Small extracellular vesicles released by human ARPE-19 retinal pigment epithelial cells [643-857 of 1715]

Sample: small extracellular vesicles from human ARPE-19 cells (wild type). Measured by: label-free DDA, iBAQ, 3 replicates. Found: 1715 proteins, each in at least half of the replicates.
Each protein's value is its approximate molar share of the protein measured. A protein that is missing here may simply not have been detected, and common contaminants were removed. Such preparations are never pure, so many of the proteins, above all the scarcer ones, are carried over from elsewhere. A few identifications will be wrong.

Interferon gamma receptor 1 (IFNGR1) [P15260]: 79 ppm, usual location: cell membrane; Reticulon-4 (RTN4) [Q9NQC3]: 79 ppm, usual location: endoplasmic reticulum and cell membrane; Anoctamin-6 (ANO6) [Q4KMQ2]: 79 ppm, usual location: cell membrane; Keratin, type II cytoskeletal 8 (KRT8) [P05787]: 79 ppm, usual location: cytoplasm and nucleus; Sphingosine-1-phosphate transporter SPNS2 (SPNS2) [Q8IVW8]: 79 ppm, usual location: cell membrane and endosome membrane; Large ribosomal subunit protein uL15 (RPL27A) [P46776]: 79 ppm, usual location: cytoplasm; Coronin-1A (CORO1A) [P31146]: 78 ppm, usual location: cytoplasm and cytoskeleton; Beta-hexosaminidase subunit alpha (HEXA) [P06865]: 78 ppm, usual location: lysosome; Myosin light chain kinase, smooth muscle (MYLK) [Q15746]: 78 ppm, usual location: cytoplasm and cell projection; Cathepsin Z (CTSZ) [Q9UBR2]: 77 ppm, usual location: lysosome; Peroxiredoxin-5, mitochondrial (PRDX5) [P30044]: 77 ppm, usual location: mitochondrion and cytoplasm; NEDD4 family-interacting protein 2 (NDFIP2) [Q9NV92]: 77 ppm, usual location: endosome membrane and Golgi.
Syndecan-1 (SDC1) [P18827]: 77 ppm, usual location: membrane and secreted; Cell cycle control protein 50A (TMEM30A) [Q9NV96]: 76 ppm, usual location: membrane and cell membrane; Microtubule-associated protein 4 (MAP4) [P27816]: 76 ppm, usual location: cytoplasm and cytoskeleton; Protein NEDD1 (NEDD1) [Q8NHV4]: 76 ppm, usual location: cytoplasm and cytoskeleton; Casein kinase I isoform alpha (CSNK1A1) [P48729]: 76 ppm, usual location: cytoplasm and cytoskeleton; T-complex protein 1 subunit delta (CCT4) [P50991]: 76 ppm, usual location: cytoplasm and melanosome; Proteasome subunit alpha type-1 (PSMA1) [P25786]: 76 ppm, usual location: cytoplasm and nucleus; Filamin-B (FLNB) [O75369]: 75 ppm, usual location: cytoplasm and cell cortex; Glutathione S-transferase Mu 3 (GSTM3) [P21266]: 75 ppm, usual location: cytoplasm; Sialidase-1 (NEU1) [Q99519]: 74 ppm, usual location: lysosome and cell membrane; Ras-related protein Rab-9A (RAB9A) [P51151]: 74 ppm, usual location: cell membrane and endoplasmic reticulum; Vacuolar fusion protein MON1 homolog B (MON1B) [Q7L1V2]: 74 ppm.
Tumor necrosis factor receptor superfamily member 6 (FAS) [P25445]: 74 ppm, usual location: cell membrane and membrane raft; 60 kDa heat shock protein, mitochondrial (HSPD1) [P10809]: 73 ppm, usual location: mitochondrion; Epithelial discoidin domain-containing receptor 1 (DDR1) [Q08345]: 73 ppm, usual location: cell membrane and secreted; SLAM family member 7 (SLAMF7) [Q9NQ25]: 73 ppm, usual location: membrane; Embigin (EMB) [Q6PCB8]: 73 ppm, usual location: cell membrane and synapse; E3 ubiquitin-protein ligase CHIP (STUB1) [Q9UNE7]: 73 ppm, usual location: cytoplasm and nucleus; Choline transporter-like protein 1 (SLC44A1) [Q8WWI5]: 73 ppm, usual location: cell membrane and mitochondrion; ADP-ribosylation factor 5 (ARF5) [P84085]: 72 ppm, usual location: Golgi and cytoplasm; Glucose-6-phosphate 1-dehydrogenase (G6PD) [P11413]: 72 ppm, usual location: cytoplasm and cytosol; Fumarate hydratase, mitochondrial (FH) [P07954]: 72 ppm, usual location: mitochondrion and cytoplasm; Tetraspanin-5 (TSPAN5) [P62079]: 72 ppm, usual location: cell membrane; Tetranectin (CLEC3B) [P05452]: 72 ppm, usual location: secreted.
AP-2 complex subunit alpha-2 (AP2A2) [O94973]: 72 ppm, usual location: cell membrane and membrane; G-protein coupled receptor 143 (GPR143) [P51810]: 71 ppm, usual location: melanosome membrane and lysosome; Carbonic anhydrase 9 (CA9) [Q16790]: 71 ppm, usual location: nucleus and nucleolus; Beta-galactosidase (GLB1) [P16278]: 71 ppm, usual location: lysosome and cytoplasm; Keratin, type I cytoskeletal 18 (KRT18) [P05783]: 71 ppm, usual location: nucleus and cytoplasm; Large ribosomal subunit protein uL5 (RPL11) [P62913]: 71 ppm, usual location: nucleus and nucleolus; Tissue factor pathway inhibitor 2 (TFPI2) [P48307]: 71 ppm, usual location: secreted; Small ribosomal subunit protein eS1 (RPS3A) [P61247]: 71 ppm, usual location: cytoplasm and nucleus; Dual specificity tyrosine-phosphorylation-regulated kinase 2 (DYRK2) [Q92630]: 71 ppm, usual location: cytoplasm and nucleus; Large ribosomal subunit protein eL28 (RPL28) [P46779]: 70 ppm, usual location: cytoplasm; Calpain-1 catalytic subunit (CAPN1) [P07384]: 70 ppm, usual location: cytoplasm and cell membrane; Proton-coupled folate transporter (SLC46A1) [Q96NT5]: 70 ppm, usual location: cell membrane and apical cell membrane.
Ragulator complex protein LAMTOR3 (LAMTOR3) [Q9UHA4]: 70 ppm, usual location: late endosome membrane; Cysteine-rich motor neuron 1 protein (CRIM1) [Q9NZV1]: 70 ppm, usual location: secreted and cell membrane; Ras-related protein Rab-18 (RAB18) [Q9NP72]: 70 ppm, usual location: endoplasmic reticulum and Golgi; Alcohol dehydrogenase class-3 (ADH5) [P11766]: 70 ppm, usual location: cytoplasm; Carbonyl reductase [NADPH] 1 (CBR1) [P16152]: 68 ppm, usual location: cytoplasm; Rho-related GTP-binding protein RhoC (RHOC) [P08134]: 68 ppm, usual location: cell membrane and cleavage furrow; N-acetylglucosamine-6-sulfatase (GNS) [P15586]: 68 ppm, usual location: lysosome; T-complex protein 1 subunit zeta (CCT6A) [P40227]: 68 ppm, usual location: cytoplasm; Polyamine-transporting ATPase 13A3 (ATP13A3) [Q9H7F0]: 68 ppm, usual location: recycling endosome membrane and early endosome membrane; Small ribosomal subunit protein uS5 (RPS2) [P15880]: 68 ppm, usual location: cytoplasm and nucleus; Large ribosomal subunit protein uL13 (RPL13A) [P40429]: 67 ppm, usual location: cytoplasm; T-complex protein 1 subunit eta (CCT7) [Q99832]: 67 ppm, usual location: cytoplasm.
Serine incorporator 3 (SERINC3) [Q13530]: 67 ppm, usual location: cell membrane and Golgi; Pleckstrin homology-like domain family A member 3 (PHLDA3) [Q9Y5J5]: 67 ppm, usual location: cytoplasm and membrane; Alpha-parvin (PARVA) [Q9NVD7]: 67 ppm, usual location: cell junction and focal adhesion; Monocarboxylate transporter 8 (SLC16A2) [P36021]: 67 ppm, usual location: cell membrane and apical cell membrane; Phosphatidylinositol-binding clathrin assembly protein (PICALM) [Q13492]: 67 ppm, usual location: cell membrane and membrane; Echinoderm microtubule-associated protein-like 2 (EML2) [O95834]: 67 ppm, usual location: cytoplasm and cytoskeleton; Large ribosomal subunit protein uL23 (RPL23A) [P62750]: 66 ppm, usual location: cytoplasm and nucleus; 26S proteasome non-ATPase regulatory subunit 11 (PSMD11) [O00231]: 66 ppm, usual location: nucleus and cytoplasm; Serine incorporator 5 (SERINC5) [Q86VE9]: 66 ppm, usual location: cell membrane and cytoplasm; Parkinson disease protein 7 (PARK7) [Q99497]: 65 ppm, usual location: cell membrane and cytoplasm; Proton-coupled zinc antiporter SLC30A1 (SLC30A1) [Q9Y6M5]: 65 ppm, usual location: cell membrane and basolateral cell membrane; Neuroblast differentiation-associated protein AHNAK (AHNAK) [Q09666]: 65 ppm, usual location: nucleus.
Palmitoyl-protein thioesterase 1 (PPT1) [P50897]: 65 ppm, usual location: lysosome and secreted; Leucine-rich repeat transmembrane protein FLRT2 (FLRT2) [O43155]: 63 ppm, usual location: cell membrane and endoplasmic reticulum; Sarcospan (SSPN) [Q14714]: 63 ppm, usual location: cell membrane and sarcolemma; Phosphoglucomutase-1 (PGM1) [P36871]: 63 ppm, usual location: cytoplasm; TRAF2 and NCK-interacting protein kinase (TNIK) [Q9UKE5]: 63 ppm, usual location: nucleus and cytoplasm; Cytoplasmic aconitate hydratase (ACO1) [P21399]: 63 ppm, usual location: cytoplasm and cytosol; Scavenger receptor class B member 1 (SCARB1) [Q8WTV0]: 63 ppm, usual location: cell membrane and membrane; C-1-tetrahydrofolate synthase, cytoplasmic (MTHFD1) [P11586]: 63 ppm, usual location: cytoplasm; Oligoribonuclease, mitochondrial (REXO2) [Q9Y3B8]: 62 ppm, usual location: mitochondrion and cytoplasm; Transmembrane emp24 domain-containing protein 1 (TMED1) [Q13445]: 62 ppm, usual location: cell membrane and endoplasmic reticulum; Non-selective voltage-gated ion channel VDAC2 (VDAC2) [P45880]: 62 ppm, usual location: mitochondrion and membrane; Acetyl-CoA acetyltransferase, cytosolic (ACAT2) [Q9BWD1]: 62 ppm, usual location: cytoplasm and cytosol.
Disks large homolog 1 (DLG1) [A0A0C4DFT3]: 62 ppm; Small ribosomal subunit protein uS10 (RPS20) [P60866]: 62 ppm, usual location: cytoplasm; Palmitoyltransferase ZDHHC17 (ZDHHC17) [Q8IUH5]: 61 ppm, usual location: Golgi and cytoplasmic vesicle membrane; Flavin reductase (NADPH) (BLVRB) [P30043]: 61 ppm, usual location: cytoplasm; Small ribosomal subunit protein uS17 (RPS11) [P62280]: 61 ppm, usual location: cytoplasm and nucleus; Tumor necrosis factor receptor superfamily member 10B (TNFRSF10B) [O14763]: 61 ppm, usual location: membrane; Phosphoglucomutase-like protein 5 (PGM5) [Q15124]: 61 ppm, usual location: cell junction and adherens junction; STAM-binding protein (STAMBP) [O95630]: 60 ppm, usual location: nucleus and membrane; ER lumen protein-retaining receptor 1 (KDELR1/KDELR2) [P24390]: 60 ppm, usual location: Golgi and cytoplasmic vesicle; Protein crumbs homolog 2 (CRB2) [Q5IJ48]: 60 ppm, usual location: apical cell membrane and cytoplasm; Sorting nexin-9 (SNX9) [Q9Y5X1]: 60 ppm, usual location: cytoplasmic vesicle membrane and cell membrane; MOB kinase activator 1A (MOB1A/MOB1B) [Q9H8S9]: 59 ppm.
EH domain-containing protein 2 (EHD2) [Q9NZN4]: 59 ppm, usual location: cell membrane and membrane; Sorting nexin-6 (SNX6) [Q9UNH7]: 59 ppm, usual location: early endosome and early endosome membrane; Nucleosome assembly protein 1-like 4 (NAP1L4) [Q99733]: 59 ppm, usual location: nucleus and cytoplasm; Protein shisa-4 (SHISA4) [Q96DD7]: 59 ppm, usual location: membrane; Dynein light chain 1, cytoplasmic (DYNLL1) [P63167]: 59 ppm, usual location: cytoplasm and cytoskeleton; T-complex protein 1 subunit epsilon (CCT5) [P48643]: 59 ppm, usual location: cytoplasm and cytoskeleton; ADP/ATP translocase 2 (SLC25A5) [P05141]: 58 ppm, usual location: mitochondrion and membrane; Large ribosomal subunit protein eL20 (RPL18A) [Q02543]: 58 ppm, usual location: cytoplasm; BAG family molecular chaperone regulator 2 (BAG2) [O95816]: 58 ppm; 26S proteasome non-ATPase regulatory subunit 7 (PSMD7) [P51665]: 58 ppm; H(+)/Cl(-) exchange transporter 7 (CLCN7) [P51798]: 58 ppm, usual location: lysosome; Nucleosome assembly protein 1-like 1 (NAP1L1) [P55209]: 58 ppm, usual location: nucleus and melanosome.
Myeloid-associated differentiation marker (MYADM) [Q96S97]: 58 ppm, usual location: membrane; Tyrosine-protein kinase receptor UFO (AXL) [P30530]: 58 ppm, usual location: cell membrane; Intraflagellar transport protein 140 homolog (IFT140) [Q96RY7]: 58 ppm, usual location: cytoplasm and cytoskeleton; Ribosomal protein eL42-like (RPL36AL) [Q969Q0]: 58 ppm, usual location: cytoplasm; Small ribosomal subunit protein eS6 (RPS6) [P62753]: 58 ppm, usual location: cytoplasm and nucleus; WD repeat-containing protein 35 (WDR35) [Q9P2L0]: 57 ppm, usual location: cytoplasm and cytoskeleton; Solute carrier family 12 member 2 (SLC12A2) [P55011]: 57 ppm, usual location: basolateral cell membrane; Atypical chemokine receptor 3 (ACKR3) [P25106]: 57 ppm, usual location: cell membrane and early endosome; Anion exchange protein 2 (SLC4A2) [P04920]: 57 ppm, usual location: apical cell membrane and basolateral cell membrane; Receptor-type tyrosine-protein phosphatase eta (PTPRJ) [Q12913]: 57 ppm, usual location: cell membrane and cell projection; Coronin-1B (CORO1B) [Q9BR76]: 57 ppm, usual location: cytoplasm and cytoskeleton; Large ribosomal subunit protein eL13 (RPL13) [P26373]: 57 ppm, usual location: cytoplasm.
Glycogen phosphorylase, liver form (PYGL) [P06737]: 56 ppm, usual location: cytoplasm and cytosol; Small ribosomal subunit protein RACK1 (RACK1) [P63244]: 56 ppm, usual location: cell membrane and cytoplasm; E3 ubiquitin-protein ligase RNF149 (RNF149) [Q8NC42]: 56 ppm, usual location: membrane; N-acetylglucosamine-1-phosphotransferase subunit gamma (GNPTG) [Q9UJJ9]: 56 ppm, usual location: secreted and Golgi; Disco-interacting protein 2 homolog B (DIP2B) [Q9P265]: 56 ppm, usual location: cell projection and dendrite; Charged multivesicular body protein 6 (CHMP6) [Q96FZ7]: 56 ppm, usual location: endomembrane system and endosome membrane; Small ribosomal subunit protein eS8 (RPS8) [P62241]: 56 ppm, usual location: cytoplasm and membrane; Antigen peptide transporter 2 (TAP2) [Q03519]: 56 ppm, usual location: endoplasmic reticulum; ATP-dependent 6-phosphofructokinase, liver type (PFKL) [P17858]: 56 ppm, usual location: cytoplasm; Kin of IRRE-like protein 1 (KIRREL1) [Q96J84]: 56 ppm, usual location: cell membrane; Synaptobrevin homolog YKT6 (YKT6) [O15498]: 56 ppm, usual location: cytoplasm and cytosol; Large ribosomal subunit protein uL16 (RPL10) [P27635]: 56 ppm, usual location: cytoplasm.
Ras-related protein Rap-2c (RAP2C) [Q9Y3L5]: 56 ppm, usual location: cytoplasm and recycling endosome membrane; Large ribosomal subunit protein uL30 (RPL7) [P18124]: 55 ppm, usual location: cytoplasm; Fatty acid synthase (FASN) [P49327]: 55 ppm, usual location: cytoplasm and melanosome; Bifunctional purine biosynthesis protein ATIC (ATIC) [P31939]: 55 ppm, usual location: cytoplasm and cytosol; Tyrosine-protein kinase Lyn (LYN) [P07948]: 55 ppm, usual location: cell membrane and nucleus; Phospholipid phosphatase 1 (PLPP1) [O14494]: 55 ppm, usual location: cell membrane and apical cell membrane; Large ribosomal subunit protein uL3 (RPL3) [P39023]: 55 ppm, usual location: nucleus and nucleolus; Transmembrane protein 184B (TMEM184B) [Q9Y519]: 55 ppm, usual location: membrane; Putative RNA-binding protein Luc7-like 2 (LUC7L2) [Q9Y383]: 54 ppm, usual location: nucleus and nucleoplasm; AP-2 complex subunit alpha-1 (AP2A1) [O95782]: 54 ppm, usual location: cell membrane and membrane; Large ribosomal subunit protein uL18 (RPL5) [P46777]: 54 ppm, usual location: cytoplasm and nucleus; Small COPII coat GTPase SAR1A (SAR1A/SAR1B) [Q9NR31]: 54 ppm, usual location: endoplasmic reticulum and Golgi.
26S proteasome regulatory subunit 7 (PSMC2) [P35998]: 54 ppm, usual location: cytoplasm; Lysosomal cobalamin transport escort protein LMBD1 (LMBRD1) [Q9NUN5]: 54 ppm, usual location: endoplasmic reticulum and lysosome; Importin subunit alpha-3 (KPNA4) [O00629]: 54 ppm, usual location: cytoplasm and nucleus; Poly(rC)-binding protein 2 (PCBP2/PCBP3) [Q15366]: 54 ppm, usual location: nucleus and cytoplasm; Thrombospondin-1 (THBS1) [P07996]: 54 ppm, usual location: secreted and cell surface; Protein SET (SET/SETSIP) [Q01105]: 54 ppm, usual location: cytoplasm and cytosol; Melanoma antigen preferentially expressed in tumors (PRAME) [P78395]: 54 ppm, usual location: nucleus and chromosome; Protein LRATD2 (LRATD2) [Q96KN1]: 54 ppm; Alanine--tRNA ligase, cytoplasmic (AARS1) [P49588]: 53 ppm, usual location: cytoplasm and nucleus; Mimecan (OGN) [P20774]: 53 ppm, usual location: secreted and extracellular space; Clathrin light chain A (CLTA) [P09496]: 53 ppm, usual location: cytoplasmic vesicle membrane and membrane; Phospholipid scramblase 4 (PLSCR4) [Q9NRQ2]: 53 ppm, usual location: cell membrane and nucleus.
Transmembrane protein 231 (TMEM231) [Q9H6L2]: 53 ppm, usual location: cell projection and cilium membrane; Anthrax toxin receptor (ANTXR2) [J3KPY9]: 52 ppm; Plexin domain-containing protein 2 (PLXDC2) [Q6UX71]: 52 ppm, usual location: membrane; Solute carrier family 25 member 3 (SLC25A3) [Q00325]: 52 ppm, usual location: mitochondrion; N(G),N(G)-dimethylarginine dimethylaminohydrolase 1 (DDAH1) [O94760]: 52 ppm; Transgelin (TAGLN) [Q01995]: 52 ppm, usual location: cytoplasm; Ras-related protein Rab-12 (RAB12) [Q6IQ22]: 52 ppm, usual location: recycling endosome membrane and lysosome; Osteopetrosis-associated transmembrane protein 1 (OSTM1) [Q86WC4]: 52 ppm, usual location: lysosome; Catalase (CAT) [P04040]: 52 ppm, usual location: peroxisome; SLIT and NTRK-like protein 4 (SLITRK4) [Q8IW52]: 52 ppm, usual location: membrane and cell membrane; Beta-1,4-galactosyltransferase 7 (B4GALT7) [Q9UBV7]: 51 ppm, usual location: Golgi; Solute carrier family 12 member 4 (SLC12A4) [Q9UP95]: 51 ppm, usual location: cell membrane.
Hexokinase HKDC1 (HKDC1) [Q2TB90]: 51 ppm, usual location: cytoplasm and mitochondrion; Ras-related protein Rab-33A (RAB33A) [Q14088]: 51 ppm, usual location: cell membrane; Gamma-secretase subunit PEN-2 (PSENEN) [Q9NZ42]: 50 ppm, usual location: endoplasmic reticulum and Golgi; Transmembrane protein 50A (TMEM50A) [O95807]: 50 ppm, usual location: membrane; DCC-interacting protein 13-beta (APPL2) [Q8NEU8]: 50 ppm, usual location: early endosome membrane and nucleus; Ras-related protein Rab-7L1 (RAB29) [O14966]: 50 ppm, usual location: cell membrane and cytoplasm; Vasorin (VASN) [Q6EMK4]: 50 ppm, usual location: membrane and secreted; Chloride intracellular channel protein 2 (CLIC2) [O15247]: 50 ppm, usual location: cytoplasm and membrane; Semaphorin-3B (SEMA3B) [Q13214]: 50 ppm, usual location: secreted and endoplasmic reticulum; Protein PALS1 (PALS1) [Q8N3R9]: 50 ppm, usual location: Golgi and cell membrane; Small ribosomal subunit protein eS4, X isoform (RPS4X) [P62701]: 49 ppm, usual location: cytoplasm and nucleus; WW domain-binding protein 2 (WBP2) [Q969T9]: 49 ppm, usual location: cytoplasm and nucleus.
Epidermal growth factor receptor kinase substrate 8 (EPS8) [Q12929]: 49 ppm, usual location: cytoplasm and cell cortex; L-xylulose reductase (DCXR) [Q7Z4W1]: 49 ppm, usual location: membrane; Large ribosomal subunit protein uL14 (RPL23) [P62829]: 48 ppm, usual location: cytoplasm; Dynein light chain roadblock-type 1 (DYNLRB1/DYNLRB2) [Q9NP97]: 48 ppm, usual location: cytoplasm and cytoskeleton; 26S proteasome non-ATPase regulatory subunit 8 (PSMD8) [P48556]: 48 ppm; Thioredoxin reductase 1, cytoplasmic (TXNRD1) [Q16881]: 48 ppm, usual location: cytoplasm and nucleus; Protein phosphatase 1 regulatory subunit 12A (PPP1R12A) [O14974]: 48 ppm, usual location: cytoplasm and cytoskeleton; Spectrin alpha chain, non-erythrocytic 1 (SPTAN1) [Q13813]: 48 ppm, usual location: cytoplasm and cytoskeleton; Nck-associated protein 1 (NCKAP1) [Q9Y2A7]: 48 ppm, usual location: cell membrane and cell projection; Actin-related protein 2/3 complex subunit 5 (ARPC5) [O15511]: 47 ppm, usual location: cytoplasm and cytoskeleton; Frizzled-1 (FZD1) [Q9UP38]: 47 ppm, usual location: cell membrane; Proteasome subunit beta type-2 (PSMB2) [P49721]: 47 ppm, usual location: cytoplasm and nucleus.
Phostensin (PPP1R18) [Q6NYC8]: 47 ppm, usual location: cytoplasm and cytoskeleton; ADP-ribosylation factor-like protein 13B (ARL13B) [Q3SXY8]: 47 ppm, usual location: cell projection and cilium membrane; Basement membrane-specific heparan sulfate proteoglycan core protein (HSPG2) [P98160]: 47 ppm, usual location: secreted and extracellular space; Serpin H1 (SERPINH1) [P50454]: 47 ppm, usual location: endoplasmic reticulum; Proteasome subunit beta type-6 (PSMB6) [P28072]: 47 ppm, usual location: cytoplasm and nucleus; Monocarboxylate transporter 2 (SLC16A7) [O60669]: 47 ppm, usual location: cell membrane and basolateral cell membrane; ATP synthase F(1) complex subunit alpha, mitochondrial (ATP5F1A) [P25705]: 47 ppm, usual location: mitochondrion and cell membrane; Reelin (RELN) [P78509]: 47 ppm, usual location: secreted and extracellular space; Rho-related GTP-binding protein RhoE (RND3) [P61587]: 47 ppm, usual location: Golgi; Bifunctional phosphoribosylaminoimidazole carboxylase/phosphoribosylaminoimidazole succinocarboxamide synthetase (PAICS) [P22234]: 47 ppm; Vacuolar-sorting protein SNF8 (SNF8) [Q96H20]: 46 ppm, usual location: cytoplasm and endosome membrane; Gamma-enolase (ENO2) [P09104]: 46 ppm, usual location: cytoplasm and cell membrane.
Ras GTPase-activating-like protein IQGAP3 (IQGAP3) [Q86VI3]: 46 ppm; Collagen alpha-1(XVIII) chain (COL18A1) [P39060]: 46 ppm, usual location: secreted and extracellular space; Cytosolic non-specific dipeptidase (CNDP2) [Q96KP4]: 46 ppm, usual location: cytoplasm; Small ribosomal subunit protein uS11 (RPS14) [P62263]: 46 ppm, usual location: cytoplasm and nucleus; Desmoglein-2 (DSG2) [Q14126]: 46 ppm, usual location: cell membrane and cell junction; Tetratricopeptide repeat protein 21B (TTC21B) [Q7Z4L5]: 46 ppm, usual location: cytoplasm and cytoskeleton; Extended synaptotagmin-2 (ESYT2) [A0FGR8]: 46 ppm, usual location: cell membrane and endoplasmic reticulum; Solute carrier family 52, riboflavin transporter, member 2 (SLC52A2) [Q9HAB3]: 46 ppm, usual location: cell membrane; Proteasome subunit beta type-7 (PSMB7) [Q99436]: 46 ppm, usual location: cytoplasm and nucleus; Galactosylgalactosylxylosylprotein 3-beta-glucuronosyltransferase 3 (B3GAT3) [O94766]: 45 ppm, usual location: Golgi; 26S proteasome regulatory subunit 10B (PSMC6) [P62333]: 45 ppm, usual location: cytoplasm and nucleus.